# Proteins in extracellular vesicles isolated from human aortic valve tissue [1-225 of 901]

Extracellular vesicles trapped in the matrix of human aortic valve tissue were released by enzymatic digestion with bacterial collagenase, then purified by serial centrifugation, ultracentrifugation and density-gradient separation. Such tissue-entrapped vesicles are thought to act as nucleation sites for the mineral deposits that form in calcific aortic valve disease. Their protein content was profiled by label-free mass spectrometry.

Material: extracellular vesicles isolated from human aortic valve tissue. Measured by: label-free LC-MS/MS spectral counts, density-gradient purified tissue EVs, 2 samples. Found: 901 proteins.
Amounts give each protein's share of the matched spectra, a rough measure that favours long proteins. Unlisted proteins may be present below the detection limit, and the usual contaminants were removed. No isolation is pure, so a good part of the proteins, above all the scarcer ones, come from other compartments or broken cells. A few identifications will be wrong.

| gene name | accession | name | share (%) | found in | known location |
| --- | --- | --- | --- | --- | --- |
| AHNAK | Q09666 | Neuroblast differentiation-associated protein AHNAK | 3.1 | 2/2 | nucleus |
| APOB | P04114 | Apolipoprotein B-100 | 1.8 | 2/2 | cytoplasm and secreted |
| ANXA2 | P07355 | Annexin A2 | 1.6 | 2/2 | secreted and extracellular space |
| COL6A3 | P12111 | Collagen alpha-3(VI) chain | 1.3 | 2/2 | secreted and extracellular space |
| ANXA6 | P08133 | Annexin A6 | 1.3 | 2/2 | cytoplasm and melanosome |
| ANXA5 | P08758 | Annexin A5 | 1.2 | 2/2 |  |
| ANXA1 | P04083 | Annexin A1 | 1.1 | 2/2 | nucleus and cytoplasm |
| ACTB | P60709 | Actin, cytoplasmic 1 | 1.1 | 2/2 | cytoplasm and cytoskeleton |
| ALB | P02768 | Albumin | 0.89 | 2/2 | secreted |
| VIM | P08670 | Vimentin | 0.85 | 2/2 | cytoplasm and cytoskeleton |
| FLNA | P21333 | Filamin-A | 0.78 | 2/2 | cytoplasm and cell cortex |
| ANXA4 | P09525 | Annexin A4 | 0.74 | 2/2 | zymogen granule membrane |
| HBB | P68871 | Hemoglobin subunit beta | 0.72 | 2/2 |  |
| MYH9 | P35579 | Myosin-9 | 0.71 | 2/2 | cytoplasm and cytoskeleton |
| A2M | P01023 | Alpha-2-macroglobulin | 0.7 | 2/2 | secreted |
| C3 | P01024 | Complement C3 | 0.67 | 2/2 | secreted and cell surface |
| ATP1A1 | P05023 | Sodium/potassium-transporting ATPase subunit alpha-1 | 0.66 | 2/2 | cell membrane and basolateral cell membrane |
| MYOF | Q9NZM1 | Myoferlin | 0.58 | 2/2 | cell membrane and nucleus |
| VTN | P04004 | Vitronectin | 0.57 | 2/2 | secreted and extracellular space |
| APOE | P02649 | Apolipoprotein E | 0.54 | 2/2 | secreted and extracellular space |
| APOA1 | P02647 | Apolipoprotein A-I | 0.54 | 2/2 | secreted |
| MSN | P26038 | Moesin | 0.53 | 2/2 | cell membrane and cytoplasm |
| SERPINA1 | P01009 | Alpha-1-antitrypsin | 0.53 | 2/2 | secreted and endoplasmic reticulum |
| HSPA5 | P11021 | Endoplasmic reticulum chaperone BiP | 0.51 | 2/2 | endoplasmic reticulum and melanosome |
| HSPA8 | P11142 | Heat shock cognate 71 kDa protein | 0.51 | 2/2 | cytoplasm and melanosome |
| ANPEP | P15144 | Aminopeptidase N | 0.5 | 2/2 | cell membrane |
| CLU | P10909 | Clusterin | 0.48 | 2/2 | secreted and cytoplasm |
| PKM | P14618 | Pyruvate kinase PKM | 0.48 | 2/2 | cytoplasm and nucleus |
| P0DOX7 | P0DOX7 | Immunoglobulin kappa light chain | 0.48 | 2/2 | secreted and cell membrane |
| ENO1 | P06733 | Alpha-enolase | 0.47 | 2/2 | cytoplasm and cell membrane |
| MYH10 | P35580 | Myosin-10 | 0.46 | 2/2 | cell projection and lamellipodium |
| MVP | Q14764 | Major vault protein | 0.46 | 2/2 | cytoplasm and nucleus |
| DPYSL2 | Q16555 | Dihydropyrimidinase-related protein 2 | 0.46 | 2/2 | cytoplasm and cytosol |
| CACNA2D1 | P54289 | Voltage-dependent calcium channel subunit alpha-2/delta-1 | 0.45 | 2/2 | membrane and cell membrane |
| TLN1 | Q9Y490 | Talin-1 | 0.43 | 2/2 | cell projection and ruffle membrane |
| LRP1 | Q07954 | Prolow-density lipoprotein receptor-related protein 1 | 0.43 | 2/2 | cell membrane and membrane |
| SPTAN1 | Q13813 | Spectrin alpha chain, non-erythrocytic 1 | 0.43 | 2/2 | cytoplasm and cytoskeleton |
| ITIH4 | Q14624 | Inter-alpha-trypsin inhibitor heavy chain H4 | 0.42 | 2/2 | secreted |
| HBA1 | P69905 | Hemoglobin subunit alpha | 0.42 | 2/2 |  |
| BASP1 | P80723 | Brain acid soluble protein 1 | 0.41 | 2/2 | cell membrane and cell projection |
| COL6A1 | P12109 | Collagen alpha-1(VI) chain | 0.4 | 2/2 | secreted and extracellular space |
| SPTBN1 | Q01082 | Spectrin beta chain, non-erythrocytic 1 | 0.4 | 2/2 | cytoplasm and cytoskeleton |
| HSP90B1 | P14625 | Endoplasmin | 0.39 | 2/2 | endoplasmic reticulum and sarcoplasmic reticulum lumen |
| ITGB1 | P05556 | Integrin beta-1 | 0.39 | 2/2 | cell membrane and cell projection |
| ITGAV | P06756 | Integrin alpha-V | 0.39 | 2/2 | cell membrane and cell junction |
| PDIA3 | P30101 | Protein disulfide-isomerase A3 | 0.39 | 2/2 | endoplasmic reticulum and melanosome |
| SLC4A1 | P02730 | Band 3 anion transport protein | 0.39 | 2/2 | cell membrane and basolateral cell membrane |
| MFGE8 | Q08431 | Lactadherin | 0.38 | 2/2 | membrane and secreted |
| C5 | P01031 | Complement C5 | 0.38 | 2/2 | secreted and target cell membrane |
| HSPA1A | P0DMV8 | Heat shock 70 kDa protein 1A | 0.38 | 2/2 | cytoplasm and nucleus |
| P4HB | P07237 | Protein disulfide-isomerase | 0.37 | 2/2 | endoplasmic reticulum and melanosome |
| TUBA1A | Q71U36 | Tubulin alpha-1A chain | 0.37 | 2/2 | cytoplasm and cytoskeleton |
| APCS | P02743 | Serum amyloid P-component | 0.35 | 2/2 | secreted |
| C9 | P02748 | Complement component C9 | 0.34 | 2/2 | secreted and target cell membrane |
| CD81 | P60033 | CD81 antigen | 0.34 | 2/2 | cell membrane and basolateral cell membrane |
| NT5E | P21589 | 5'-nucleotidase | 0.34 | 2/2 | cell membrane |
| STOM | P27105 | Stomatin | 0.34 | 2/2 | cell membrane and cytoplasm |
| GSN | P06396 | Gelsolin | 0.33 | 2/2 | cytoplasm and cytoskeleton |
| GNAI2 | P04899 | Guanine nucleotide-binding protein G(i) subunit alpha-2 | 0.33 | 2/2 | cytoplasm and cytoskeleton |
| VCL | P18206 | Vinculin | 0.32 | 2/2 | cell membrane and cell junction |
| COL6A2 | P12110 | Collagen alpha-2(VI) chain | 0.32 | 2/2 | secreted and extracellular space |
| HSP90AB1 | P08238 | Heat shock protein HSP 90-beta | 0.32 | 2/2 | cytoplasm and melanosome |
| YWHAE | P62258 | 14-3-3 protein epsilon | 0.3 | 2/2 | nucleus and cytoplasm |
| ANXA3 | P12429 | Annexin A3 | 0.3 | 2/2 |  |
| SPTA1 | P02549 | Spectrin alpha chain, erythrocytic 1 | 0.3 | 1/2 | cytoplasm and cytoskeleton |
| CP | P00450 | Ceruloplasmin | 0.29 | 2/2 | secreted |
| P0DOX5 | P0DOX5 | Immunoglobulin gamma-1 heavy chain | 0.29 | 2/2 | secreted and cell membrane |
| IQGAP1 | P46940 | Ras GTPase-activating-like protein IQGAP1 | 0.28 | 2/2 | cell membrane and nucleus |
| AKAP12 | Q02952 | A-kinase anchor protein 12 | 0.28 | 2/2 | cytoplasm and cell cortex |
| EPB41L2 | O43491 | Band 4.1-like protein 2 | 0.28 | 2/2 | cytoplasm and cytoskeleton |
| ANXA11 | P50995 | Annexin A11 | 0.28 | 2/2 | cytoplasm and melanosome |
| ATP2B4 | P23634 | Plasma membrane calcium-transporting ATPase 4 | 0.28 | 2/2 | cell membrane and cell projection |
| YWHAZ | P63104 | 14-3-3 protein zeta/delta | 0.28 | 2/2 | cytoplasm and melanosome |
| DYNC1H1 | Q14204 | Cytoplasmic dynein 1 heavy chain 1 | 0.28 | 2/2 | cytoplasm and cytoskeleton |
| PRDX1 | Q06830 | Peroxiredoxin-1 | 0.27 | 2/2 | cytoplasm and melanosome |
| FLOT2 | Q14254 | Flotillin-2 | 0.27 | 2/2 | cell membrane and membrane |
| DPYSL3 | Q14195 | Dihydropyrimidinase-related protein 3 | 0.27 | 2/2 | cytoplasm and cell projection |
| ACTN1 | P12814 | Alpha-actinin-1 | 0.26 | 2/2 | cytoplasm and cytoskeleton |
| C4A | P0C0L4 | Complement C4-A | 0.26 | 2/2 | secreted and synapse |
| TUBB | P07437 | Tubulin beta chain | 0.25 | 2/2 | cytoplasm and cytoskeleton |
| ACTN4 | O43707 | Alpha-actinin-4 | 0.25 | 2/2 | nucleus and cytoplasm |
| SERPINE2 | P07093 | Glia-derived nexin | 0.24 | 2/2 | secreted and extracellular space |
| CALM1 | P0DP23 | Calmodulin-1 | 0.24 | 2/2 | cytoplasm and cytoskeleton |
| HSPB1 | P04792 | Heat shock protein beta-1 | 0.24 | 2/2 | cytoplasm and nucleus |
| CDH13 | P55290 | Cadherin-13 | 0.23 | 2/2 | cell membrane and cytoplasm |
| ITGA1 | P56199 | Integrin alpha-1 | 0.23 | 2/2 | membrane |
| PTPRC | P08575 | Receptor-type tyrosine-protein phosphatase C | 0.23 | 2/2 | cell membrane and membrane raft |
| CANX | P27824 | Calnexin | 0.22 | 2/2 | endoplasmic reticulum and mitochondrion |
| ALPL | P05186 | Alkaline phosphatase, tissue-nonspecific isozyme | 0.22 | 2/2 | cell membrane and extracellular vesicle membrane |
| CLTC | Q00610 | Clathrin heavy chain 1 | 0.22 | 2/2 | cytoplasmic vesicle membrane and membrane |
| VAT1 | Q99536 | Synaptic vesicle membrane protein VAT-1 homolog | 0.22 | 2/2 | cytoplasm and mitochondrion |
| PDIA4 | P13667 | Protein disulfide-isomerase A4 | 0.22 | 2/2 | endoplasmic reticulum and melanosome |
| ANK1 | P16157 | Ankyrin-1 | 0.22 | 2/2 | cytoplasm and cytoskeleton |
| TF | P02787 | Serotransferrin | 0.21 | 2/2 | secreted |
| ABCA8 | O94911 | ABC-type organic anion transporter ABCA8 | 0.21 | 2/2 | cell membrane and basolateral cell membrane |
| CPS1 | P31327 | Carbamoyl-phosphate synthase [ammonia], mitochondrial | 0.21 | 1/2 | mitochondrion and nucleus |
| MPO | P05164 | Myeloperoxidase | 0.21 | 2/2 | lysosome |
| PPIA | P62937 | Peptidyl-prolyl cis-trans isomerase A | 0.21 | 2/2 | cytoplasm and secreted |
| FGA | P02671 | Fibrinogen alpha chain | 0.2 | 2/2 | secreted |
| FLOT1 | O75955 | Flotillin-1 | 0.2 | 2/2 | cell membrane and endosome |
| LDHA | P00338 | L-lactate dehydrogenase A chain | 0.2 | 2/2 | cytoplasm |
| PFN1 | P07737 | Profilin-1 | 0.2 | 2/2 | cytoplasm and cytoskeleton |
| APOA4 | P06727 | Apolipoprotein A-IV | 0.2 | 2/2 | secreted |
| GSTP1 | P09211 | Glutathione S-transferase P | 0.2 | 2/2 | cytoplasm and mitochondrion |
| PGK1 | P00558 | Phosphoglycerate kinase 1 | 0.2 | 2/2 | cytoplasm and cytosol |
| GAPDH | P04406 | Glyceraldehyde-3-phosphate dehydrogenase | 0.19 | 2/2 | cytoplasm and cytosol |
| ANXA7 | P20073 | Annexin A7 | 0.19 | 2/2 |  |
| HP | P00738 | Haptoglobin | 0.19 | 2/2 | secreted |
| SPTB | P11277 | Spectrin beta chain, erythrocytic | 0.19 | 1/2 | cytoplasm and cytoskeleton |
| S100A11 | P31949 | Protein S100-A11 | 0.19 | 2/2 | cytoplasm and nucleus |
| MYO1C | O00159 | Unconventional myosin-Ic | 0.19 | 2/2 | cytoplasm and nucleus |
| ALDOA | P04075 | Fructose-bisphosphate aldolase A | 0.19 | 2/2 | cytoplasm and myofibril |
| ATP5F1B | P06576 | ATP synthase F(1) complex subunit beta, mitochondrial | 0.19 | 2/2 | mitochondrion |
| S100A9 | P06702 | Protein S100-A9 | 0.19 | 2/2 | secreted and cytoplasm |
| MARCKS | P29966 | Myristoylated alanine-rich C-kinase substrate | 0.18 | 2/2 | cell membrane and cytoplasm |
| CAVIN1 | Q6NZI2 | Caveolae-associated protein 1 | 0.18 | 2/2 | membrane and caveola |
| RAB11B | Q15907 | Ras-related protein Rab-11B | 0.18 | 2/2 | recycling endosome membrane and cytoplasmic vesicle |
| IGLC2 | P0DOY2 | Immunoglobulin lambda constant 2 | 0.18 | 2/2 | secreted and cell membrane |
| MYL6 | P60660 | Myosin light polypeptide 6 | 0.18 | 2/2 |  |
| LTF | P02788 | Lactotransferrin | 0.18 | 2/2 | secreted and cytoplasmic granule |
| TPI1 | P60174 | Triosephosphate isomerase | 0.18 | 2/2 | cytoplasm |
| CALR | P27797 | Calreticulin | 0.18 | 2/2 | endoplasmic reticulum and cytoplasm |
| CFL1 | P23528 | Cofilin-1 | 0.18 | 2/2 | nucleus and cytoplasm |
| TMED10 | P49755 | Transmembrane emp24 domain-containing protein 10 | 0.17 | 2/2 | endoplasmic reticulum and Golgi |
| RRAS | P10301 | Ras-related protein R-Ras | 0.17 | 2/2 | cell membrane |
| HSP90AA1 | P07900 | Heat shock protein HSP 90-alpha | 0.17 | 2/2 | nucleus and cytoplasm |
| FTH1 | P02794 | Ferritin heavy chain | 0.17 | 2/2 | cytoplasm and lysosome |
| PTGFRN | Q9P2B2 | Prostaglandin F2 receptor negative regulator | 0.17 | 2/2 | endoplasmic reticulum and Golgi |
| EEF1A1 | P68104 | Elongation factor 1-alpha 1 | 0.17 | 2/2 | cytoplasm and nucleus |
| FN1 | P02751 | Fibronectin | 0.17 | 2/2 | secreted and extracellular space |
| FGB | P02675 | Fibrinogen beta chain | 0.17 | 2/2 | secreted |
| RPN1 | P04843 | Dolichyl-diphosphooligosaccharide--protein glycosyltransferase subunit 1 | 0.17 | 2/2 | endoplasmic reticulum and melanosome |
| H4C1 | P62805 | Histone H4 | 0.17 | 2/2 | nucleus and chromosome |
| GGT5 | P36269 | Glutathione hydrolase 5 proenzyme | 0.16 | 2/2 | membrane |
| TAGLN | Q01995 | Transgelin | 0.16 | 2/2 | cytoplasm |
| ITGAM | P11215 | Integrin alpha-M | 0.16 | 2/2 | cell membrane and membrane raft |
| EHD4 | Q9H223 | EH domain-containing protein 4 | 0.16 | 2/2 | early endosome membrane and recycling endosome membrane |
| AOC3 | Q16853 | Amine oxidase [copper-containing] 3 | 0.16 | 2/2 | cell membrane |
| F13A1 | P00488 | Coagulation factor XIII A chain | 0.16 | 2/2 | cytoplasm and secreted |
| ITIH2 | P19823 | Inter-alpha-trypsin inhibitor heavy chain H2 | 0.16 | 2/2 | secreted |
| ITGA5 | P08648 | Integrin alpha-5 | 0.16 | 2/2 | cell membrane and cell junction |
| MYO1D | O94832 | Unconventional myosin-Id | 0.15 | 2/2 | cytoplasm and perikaryon |
| VCP | P55072 | Transitional endoplasmic reticulum ATPase | 0.15 | 2/2 | cytoplasm and cytosol |
| HLA-A | P04439 | HLA class I histocompatibility antigen, A alpha chain | 0.15 | 2/2 | cell membrane and endoplasmic reticulum |
| PTGIS | Q16647 | Prostacyclin synthase | 0.15 | 2/2 | endoplasmic reticulum |
| GNAQ | P50148 | Guanine nucleotide-binding protein G(q) subunit alpha | 0.15 | 2/2 | cell membrane and Golgi |
| PDCD6IP | Q8WUM4 | Programmed cell death 6-interacting protein | 0.15 | 2/2 | cytoplasm and cytosol |
| UTRN | P46939 | Utrophin | 0.15 | 2/2 | postsynaptic cell membrane and cytoplasm |
| RAB7A | P51149 | Ras-related protein Rab-7a | 0.15 | 2/2 | cytoplasmic vesicle and phagosome membrane |
| ATP5F1A | P25705 | ATP synthase F(1) complex subunit alpha, mitochondrial | 0.15 | 2/2 | mitochondrion and cell membrane |
| GNB1 | P62873 | Guanine nucleotide-binding protein G(I)/G(S)/G(T) subunit beta-1 | 0.15 | 2/2 |  |
| MCAM | P43121 | Cell surface glycoprotein MUC18 | 0.14 | 2/2 | membrane |
| PECAM1 | P16284 | Platelet endothelial cell adhesion molecule | 0.14 | 2/2 | cell membrane and membrane raft |
| YWHAB | P31946 | 14-3-3 protein beta/alpha | 0.14 | 2/2 | cytoplasm and melanosome |
| ERP29 | P30040 | Endoplasmic reticulum resident protein 29 | 0.14 | 2/2 | endoplasmic reticulum and melanosome |
| TGM2 | P21980 | Protein-glutamine gamma-glutamyltransferase 2 | 0.14 | 2/2 | cytoplasm and cytosol |
| CD44 | P16070 | CD44 antigen | 0.14 | 2/2 | cell membrane and cell projection |
| TYMP | P19971 | Thymidine phosphorylase | 0.14 | 2/2 |  |
| CD109 | Q6YHK3 | CD109 antigen | 0.14 | 2/2 | cell membrane |
| SELENBP1 | Q13228 | Methanethiol oxidase | 0.14 | 2/2 | nucleus and cytoplasm |
| PLS3 | P13797 | Plastin-3 | 0.14 | 2/2 | cytoplasm |
| EDIL3 | O43854 | EGF-like repeat and discoidin I-like domain-containing protein 3 | 0.13 | 2/2 | secreted |
| FGG | P02679 | Fibrinogen gamma chain | 0.13 | 2/2 | secreted |
| POSTN | Q15063 | Periostin | 0.13 | 2/2 | Golgi and secreted |
| P0DOX8 | P0DOX8 | Immunoglobulin lambda-1 light chain | 0.13 | 2/2 | secreted and cell membrane |
| RAB1A | P62820 | Ras-related protein Rab-1A | 0.13 | 2/2 | Golgi and endoplasmic reticulum |
| CKB | P12277 | Creatine kinase B-type | 0.13 | 2/2 | cytoplasm and cytosol |
| DDAH2 | O95865 | Putative hydrolase DDAH2 | 0.13 | 2/2 | cytoplasm and mitochondrion |
| ACTA2 | P62736 | Actin, aortic smooth muscle | 0.13 | 2/2 | cytoplasm and cytoskeleton |
| SERPINA3 | P01011 | Alpha-1-antichymotrypsin | 0.13 | 2/2 | secreted |
| ITGB3 | P05106 | Integrin beta-3 | 0.13 | 2/2 | cell membrane and cell projection |
| GNAS | P63092 | Guanine nucleotide-binding protein G(s) subunit alpha isoforms short | 0.13 | 2/2 | cell membrane |
| C7 | P10643 | Complement component C7 | 0.13 | 2/2 | secreted and target cell membrane |
| HLA-DRA | P01903 | HLA class II histocompatibility antigen, DR alpha chain | 0.13 | 2/2 | cell membrane and endoplasmic reticulum |
| UBA52 | P62987 | Ubiquitin-ribosomal protein eL40 fusion protein | 0.13 | 2/2 | cytoplasm and nucleus |
| ARF1 | P84077 | ADP-ribosylation factor 1 | 0.13 | 2/2 | Golgi and synapse |
| GDI2 | P50395 | Rab GDP dissociation inhibitor beta | 0.13 | 2/2 | cytoplasm and membrane |
| FERMT3 | Q86UX7 | Fermitin family homolog 3 | 0.13 | 2/2 | cell projection and podosome |
| NIBAN1 | Q9BZQ8 | Protein Niban 1 | 0.13 | 2/2 | cytoplasm and membrane |
| PLXNB2 | O15031 | Plexin-B2 | 0.13 | 2/2 | cell membrane |
| ITGA6 | P23229 | Integrin alpha-6 | 0.13 | 2/2 | cell membrane |
| ITGB2 | P05107 | Integrin beta-2 | 0.12 | 2/2 | cell membrane and membrane raft |
| EHD2 | Q9NZN4 | EH domain-containing protein 2 | 0.12 | 2/2 | cell membrane and membrane |
| MAP4 | P27816 | Microtubule-associated protein 4 | 0.12 | 2/2 | cytoplasm and cytoskeleton |
| IGHM | P01871 | Immunoglobulin heavy constant mu | 0.12 | 2/2 | secreted and cell membrane |
| ITGA2B | P08514 | Integrin alpha-IIb | 0.12 | 1/2 | membrane |
| CES1 | P23141 | Liver carboxylesterase 1 | 0.12 | 2/2 | endoplasmic reticulum and cytoplasm |
| CAV1 | Q03135 | Caveolin-1 | 0.12 | 2/2 | Golgi and cell membrane |
| NAMPT | P43490 | Nicotinamide phosphoribosyltransferase | 0.12 | 2/2 | nucleus and cytoplasm |
| PLEC | Q15149 | Plectin | 0.12 | 2/2 | cytoplasm and cytoskeleton |
| ITIH1 | P19827 | Inter-alpha-trypsin inhibitor heavy chain H1 | 0.12 | 2/2 | secreted |
| C6 | P13671 | Complement component C6 | 0.12 | 2/2 | secreted and target cell membrane |
| S100A6 | P06703 | Protein S100-A6 | 0.12 | 2/2 | nucleus and cytoplasm |
| SEPTIN7 | Q16181 | Septin-7 | 0.12 | 2/2 | cytoplasm and chromosome |
| BST1 | Q10588 | ADP-ribosyl cyclase/cyclic ADP-ribose hydrolase 2 | 0.12 | 2/2 | cell membrane |
| UBA1 | P22314 | Ubiquitin-like modifier-activating enzyme 1 | 0.12 | 2/2 | cytoplasm and mitochondrion |
| PDGFRB | P09619 | Platelet-derived growth factor receptor beta | 0.12 | 2/2 | cell membrane and cytoplasmic vesicle |
| LGALS1 | P09382 | Galectin-1 | 0.12 | 2/2 | secreted and extracellular space |
| ITGB5 | P18084 | Integrin beta-5 | 0.12 | 2/2 | cell membrane |
| IGHG2 | P01859 | Immunoglobulin heavy constant gamma 2 | 0.12 | 2/2 | secreted and cell membrane |
| LDHB | P07195 | L-lactate dehydrogenase B chain | 0.11 | 2/2 | cytoplasm and mitochondrion |
| FLNB | O75369 | Filamin-B | 0.11 | 2/2 | cytoplasm and cell cortex |
| FTL | P02792 | Ferritin light chain | 0.11 | 2/2 | cytoplasmic vesicle and autophagosome |
| APOD | P05090 | Apolipoprotein D | 0.11 | 2/2 | secreted |
| SLC2A1 | P11166 | Solute carrier family 2, facilitated glucose transporter member 1 | 0.11 | 2/2 | cell membrane and melanosome |
| STX7 | O15400 | Syntaxin-7 | 0.11 | 2/2 | early endosome membrane |
| CKAP4 | Q07065 | Cytoskeleton-associated protein 4 | 0.11 | 2/2 | endoplasmic reticulum and cell membrane |
| GPI | P06744 | Glucose-6-phosphate isomerase | 0.11 | 2/2 | cytoplasm and secreted |
| SLC3A2 | P08195 | Amino acid transporter heavy chain SLC3A2 | 0.11 | 2/2 | apical cell membrane and cell membrane |
| CAND1 | Q86VP6 | Cullin-associated NEDD8-dissociated protein 1 | 0.11 | 2/2 | cytoplasm and nucleus |
| MYL12A | P19105 | Myosin regulatory light chain 12A | 0.11 | 2/2 |  |
| CCT2 | P78371 | T-complex protein 1 subunit beta | 0.11 | 2/2 | cytoplasm |
| HYOU1 | Q9Y4L1 | Hypoxia up-regulated protein 1 | 0.11 | 2/2 | endoplasmic reticulum |
| APMAP | Q9HDC9 | Adipocyte plasma membrane-associated protein | 0.11 | 2/2 | membrane |
| S100A10 | P60903 | Protein S100-A10 | 0.11 | 2/2 |  |
| C8G | P07360 | Complement component C8 gamma chain | 0.11 | 2/2 | secreted and target cell membrane |
| TFRC | P02786 | Transferrin receptor protein 1 | 0.1 | 2/2 | cell membrane and melanosome |
| CALU | O43852 | Calumenin | 0.1 | 2/2 | endoplasmic reticulum and Golgi |
| GANAB | Q14697 | Neutral alpha-glucosidase AB | 0.1 | 2/2 | endoplasmic reticulum and Golgi |
| YWHAH | Q04917 | 14-3-3 protein eta | 0.1 | 2/2 |  |
| CYB5R3 | P00387 | NADH-cytochrome b5 reductase 3 | 0.1 | 2/2 | endoplasmic reticulum and mitochondrion |
| RAB5C | P51148 | Ras-related protein Rab-5C | 0.1 | 2/2 | cell membrane and early endosome membrane |
| MRC1 | P22897 | Macrophage mannose receptor 1 | 0.1 | 2/2 | endosome membrane and cell membrane |
| TKT | P29401 | Transketolase | 0.1 | 2/2 |  |
| RAB10 | P61026 | Ras-related protein Rab-10 | 0.1 | 2/2 | cytoplasmic vesicle membrane and Golgi |

Annexins A1, A2, A4, A5 and A6 rank high, along with AHNAK and myoferlin. These membrane-binding proteins are typical of vesicles, and annexins bind calcium and have been linked to mineralizing vesicles. Apolipoprotein B-100, albumin, alpha-2-macroglobulin, complement and hemoglobin are also prominent, which reflects plasma, lipoproteins and blood in the tissue co-isolating with the vesicles. Values are each protein's share of the sample's spectral counts, not absolute amounts.